OSJNBa0083F15.15 – Ubiquitin conjugation factor in Oryza sativa

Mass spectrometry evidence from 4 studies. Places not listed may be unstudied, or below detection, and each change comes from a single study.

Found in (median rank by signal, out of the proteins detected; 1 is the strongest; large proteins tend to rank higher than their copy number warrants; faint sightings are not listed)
- seed: rank 1900 of 6000 (1 study)
- seedling: rank 1700 of 4200 (1 study)
- leaf: rank 3000 of 7800 (3 studies, 2400 to 3900)